Tb927.3.3780 (tryparedoxin 1a, putative), Trypanosoma brucei [Tb927.3.3780:mRNA-p1]

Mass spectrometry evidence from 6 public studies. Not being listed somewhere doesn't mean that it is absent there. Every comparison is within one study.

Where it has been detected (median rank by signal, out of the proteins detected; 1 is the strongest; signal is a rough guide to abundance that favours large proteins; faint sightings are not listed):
- cultured cells — #46 of 3600 (3 studies, 25 to 81)
- bloodstream form — #75 of 3900 (1 study)

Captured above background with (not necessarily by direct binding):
- eYFP-MVP1 pull-down vs untagged parental control, Brij-36 low salt [anti-GFP pull-downs from procyclic-form Trypanosoma brucei brucei cells]: 2.1× (n=3)
- eYFP-MVP1 pull-down vs untagged parental control, Triton X-100 high salt [anti-GFP pull-downs from procyclic-form Trypanosoma brucei brucei cells]: 3.2× (n=3)
- TbVPS23 pull-down vs untagged control pull-down [anti-GFP pull-downs from cryomilled Trypanosoma brucei cells]: 5.7× (n=2)